**Tc00.1047053506831.70, glutamate--tRNA ligase in Trypanosoma cruzi**

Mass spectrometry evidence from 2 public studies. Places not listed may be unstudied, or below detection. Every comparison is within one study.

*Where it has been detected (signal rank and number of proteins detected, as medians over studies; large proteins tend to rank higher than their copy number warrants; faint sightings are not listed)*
epimastigotes | #380 of 7500 (1 study)
amastigotes | #450 of 4700 (1 study)
trypomastigotes | #590 of 3400 (1 study)
cultured cells | #880 of 1900 (1 study)
cultured cells | #1300 of 1900 (1 study)